Title: Gallus gallus STK24 (Protein kinase domain-containing protein) [Q5F375]

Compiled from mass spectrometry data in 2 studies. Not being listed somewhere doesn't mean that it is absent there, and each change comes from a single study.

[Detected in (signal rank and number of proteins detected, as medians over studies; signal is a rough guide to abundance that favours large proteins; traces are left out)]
• chondrogenic micromass culture — rank 1400 of 5900 (1 study)
• bursa of Fabricius (Gallus gallus with Reticuloendotheliosis virus) — rank 3800 of 5600 (1 study)

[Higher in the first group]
• chondrogenic micromass cultures from chicken embryonic limb bud chondroprogenitor cells; day 15 vs day 1 of chondrogenic culture: 2-fold (n=3)